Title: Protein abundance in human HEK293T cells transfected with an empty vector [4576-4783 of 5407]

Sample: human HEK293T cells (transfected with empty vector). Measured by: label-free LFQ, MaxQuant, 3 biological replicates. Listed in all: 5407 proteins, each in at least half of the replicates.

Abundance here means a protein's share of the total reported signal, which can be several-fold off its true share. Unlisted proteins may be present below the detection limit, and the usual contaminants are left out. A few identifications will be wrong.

4576. CAMKK2: 17 ppm
4577. PNPLA2: 17 ppm
4578. BORCS5: 17 ppm
4579. SELENOT: 17 ppm
4580. PTCD1: 16 ppm
4581. ANAPC10: 16 ppm
4582. PRMT7: 16 ppm
4583. PXN: 16 ppm
4584. PRKD3: 16 ppm
4585. GOSR2: 16 ppm
4586. DYRK1A: 16 ppm
4587. LIN9: 16 ppm
4588. PLBD2: 16 ppm
4589. NDE1: 16 ppm
4590. TP53I11: 16 ppm
4591. AFG2B: 16 ppm
4592. L3MBTL3: 16 ppm
4593. ANAPC4: 16 ppm
4594. TSEN2: 16 ppm
4595. VPS11: 16 ppm
4596. RANBP6: 16 ppm
4597. HPCAL1: 16 ppm
4598. TLN2: 16 ppm
4599. KIF7: 16 ppm
4600. PDE5A: 16 ppm
4601. DHX34: 16 ppm
4602. ANKZF1: 16 ppm
4603. VIPAS39: 16 ppm
4604. POMK: 16 ppm
4605. RBM19: 16 ppm
4606. NCOA2: 16 ppm
4607. PCNT: 16 ppm
4608. ACBD6: 16 ppm
4609. RSL24D1: 16 ppm
4610. ZFP36L2: 16 ppm
4611. PHKB: 16 ppm
4612. BRD8: 16 ppm
4613. PLPP6: 16 ppm
4614. ENDOD1: 16 ppm
4615. OTUD5: 16 ppm
4616. PCCB: 16 ppm
4617. ATXN3: 16 ppm
4618. APBB1: 16 ppm
4619. DOCK1: 16 ppm
4620. NANP: 16 ppm
4621. HAUS2: 16 ppm
4622. PATZ1: 16 ppm
4623. UBE2F: 16 ppm
4624. NEK3: 16 ppm
4625. STXBP4: 16 ppm
4626. INTS6: 16 ppm
4627. TMEM126B: 16 ppm
4628. CHEK1: 16 ppm
4629. LRCH3: 16 ppm
4630. C17orf75: 16 ppm
4631. EAPP: 16 ppm
4632. ADGRL2: 16 ppm
4633. PTPMT1: 16 ppm
4634. NHSL3: 16 ppm
4635. MTMR9: 16 ppm
4636. KMT2D: 16 ppm
4637. NSUN4: 16 ppm
4638. TTI2: 16 ppm
4639. RMDN3: 16 ppm
4640. TBC1D22A: 16 ppm
4641. ACP2: 16 ppm
4642. HOXB6: 16 ppm
4643. RBM45: 16 ppm
4644. EVPL: 16 ppm
4645. TCAF1: 16 ppm
4646. NRCAM: 16 ppm
4647. WDR76: 16 ppm
4648. WDCP: 16 ppm
4649. STK3: 16 ppm
4650. KIDINS220: 16 ppm
4651. ELAVL2/ELAVL4: 16 ppm
4652. TMEM38B: 16 ppm
4653. ACADS: 16 ppm
4654. AFF4: 16 ppm
4655. KPNA5: 16 ppm
4656. CC2D1B: 16 ppm
4657. AKT2: 16 ppm
4658. CDK16: 16 ppm
4659. BCAS3: 16 ppm
4660. DIS3L: 16 ppm
4661. RUFY3: 15 ppm
4662. MTFR1L: 15 ppm
4663. SETD2: 15 ppm
4664. NR3C1: 15 ppm
4665. IRF2BPL: 15 ppm
4666. ZCCHC17: 15 ppm
4667. HAUS1: 15 ppm
4668. PPP2R5E: 15 ppm
4669. CASP8: 15 ppm
4670. INF2: 15 ppm
4671. MIS18A: 15 ppm
4672. BEND3: 15 ppm
4673. LENG8: 15 ppm
4674. KCTD5: 15 ppm
4675. KRT18: 15 ppm
4676. SMIM12: 15 ppm
4677. BIN1: 15 ppm
4678. PTDSS1: 15 ppm
4679. NBAS: 15 ppm
4680. CLASRP: 15 ppm
4681. PKN1: 15 ppm
4682. IFT56: 15 ppm
4683. BIRC5: 15 ppm
4684. KIFAP3: 15 ppm
4685. NFKBIE: 15 ppm
4686. MYADM: 15 ppm
4687. RAB12: 15 ppm
4688. MT-ND4: 15 ppm
4689. MRPL35: 15 ppm
4690. SLAIN2: 15 ppm
4691. MAGI3: 15 ppm
4692. PRKRIP1: 15 ppm
4693. MAPT: 15 ppm
4694. RAD9A: 15 ppm
4695. ECT2: 15 ppm
4696. Mgu: 15 ppm
4697. LRSAM1: 15 ppm
4698. NOPCHAP1: 15 ppm
4699. TARBP1: 15 ppm
4700. FAM107B: 15 ppm
4701. TFB2M: 15 ppm
4702. GTF2H1: 15 ppm
4703. TBCEL: 15 ppm
4704. AS3MT: 15 ppm
4705. MTM1: 15 ppm
4706. TASOR2: 15 ppm
4707. UBTD2: 15 ppm
4708. FARS2: 15 ppm
4709. SURF2: 15 ppm
4710. POMP: 15 ppm
4711. ULK3: 15 ppm
4712. STAM2: 15 ppm
4713. SNIP1: 15 ppm
4714. SMUG1: 15 ppm
4715. MED10: 15 ppm
4716. PLGRKT: 15 ppm
4717. NCK2: 15 ppm
4718. MAP1LC3B2/MAP1LC3B/MAP1LC3A: 15 ppm
4719. GGA3: 15 ppm
4720. MCU: 15 ppm
4721. C11orf98: 15 ppm
4722. DNAAF2: 15 ppm
4723. BCL10: 15 ppm
4724. RGS10: 15 ppm
4725. SPAG5: 15 ppm
4726. ZNF148: 15 ppm
4727. RBSN: 15 ppm
4728. PBXIP1: 15 ppm
4729. ABHD5: 15 ppm
4730. RNF14: 15 ppm
4731. ARHGEF18: 15 ppm
4732. FOXK2: 15 ppm
4733. PRKCA: 15 ppm
4734. TONSL: 15 ppm
4735. BAD: 15 ppm
4736. DGCR8: 15 ppm
4737. INTS8: 15 ppm
4738. NFX1: 15 ppm
4739. CCDC137: 15 ppm
4740. MCM10: 15 ppm
4741. B4GAT1: 15 ppm
4742. TANGO6: 15 ppm
4743. GXYLT1: 15 ppm
4744. CBX6: 15 ppm
4745. THADA: 15 ppm
4746. XPA: 15 ppm
4747. WDSUB1: 15 ppm
4748. LARP6: 15 ppm
4749. UBE2J1: 15 ppm
4750. HUS1: 15 ppm
4751. RNF170: 15 ppm
4752. ISCA1: 15 ppm
4753. MAP2K7: 15 ppm
4754. SLC9A6: 15 ppm
4755. SAMD1: 15 ppm
4756. CDKN2AIPNL: 15 ppm
4757. CEP350: 15 ppm
4758. MFF: 15 ppm
4759. TAF9B: 15 ppm
4760. AGO1: 15 ppm
4761. MMS22L: 15 ppm
4762. C1orf50: 15 ppm
4763. SRXN1: 14 ppm
4764. MAN2A1: 14 ppm
4765. MASTL: 14 ppm
4766. SLC25A21: 14 ppm
4767. ATP2C1: 14 ppm
4768. KAT2A: 14 ppm
4769. TMF1: 14 ppm
4770. SNAP47: 14 ppm
4771. CACHD1: 14 ppm
4772. ATG13: 14 ppm
4773. USP4: 14 ppm
4774. ITGAV: 14 ppm
4775. NDUFAF7: 14 ppm
4776. CPD: 14 ppm
4777. CSNK1G3/CSNK1G2: 14 ppm
4778. DGUOK: 14 ppm
4779. ACOX3: 14 ppm
4780. SMYD2: 14 ppm
4781. CEP250: 14 ppm
4782. MOCS3: 14 ppm
4783. ELP4: 14 ppm